## Escherichia coli Evolved beta-galactosidase subunit alpha (ebgA)

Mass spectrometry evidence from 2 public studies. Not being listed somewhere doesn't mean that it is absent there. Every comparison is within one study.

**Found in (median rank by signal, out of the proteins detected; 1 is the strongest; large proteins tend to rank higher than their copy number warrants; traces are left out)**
cultured cells (Escherichia coli with Escherichia virus T7) — rank 1700 of 2700 (1 study)

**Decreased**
Escherichia coli K-12 MG1655 cultures | lon E240K suppressor vs rnpA49 parent, both at 30 C | 1.7× (n=2)
Escherichia coli K-12 MG1655 cultures | lon E240K suppressor vs rnpA49 parent, both at 40 C | 2.3× (n=2)